C7orf24, Chromosome 7 open reading frame 24, Homo sapiens [A0A090N7V5]

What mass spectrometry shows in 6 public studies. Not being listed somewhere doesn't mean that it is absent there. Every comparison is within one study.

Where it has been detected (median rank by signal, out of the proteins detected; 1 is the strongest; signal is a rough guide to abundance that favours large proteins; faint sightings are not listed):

• vagina (microbial community with Homo sapiens): #130 of 520 (1 study)
• T24 cells: #1400 of 5700 (1 study)
• coronary artery smooth muscle cells: #1400 of 3600 (2 studies, 1300 to 1500)
• blood platelets: #1600 of 4100 (1 study)

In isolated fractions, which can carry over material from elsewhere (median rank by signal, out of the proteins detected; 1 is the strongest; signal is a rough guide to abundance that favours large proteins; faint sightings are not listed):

• monocyte-derived macrophages, cell surface: #180 of 890 (1 study)